Candida albicans NHP2, Ribonucloprotein [Q5A6M9]

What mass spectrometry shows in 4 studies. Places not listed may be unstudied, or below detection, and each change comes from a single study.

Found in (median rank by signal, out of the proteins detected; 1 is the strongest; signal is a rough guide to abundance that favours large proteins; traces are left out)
• cultured cells [#1400 of 3600 (3 studies, 870 to 1500)]
• bone marrow-derived macrophages (Mus musculus with Candida albicans) [#5200 of 9300 (1 study)]

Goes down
• Candida albicans SC5314 cells | YNB-NAG vs YNB minimal medium | 1.9-fold (n=4)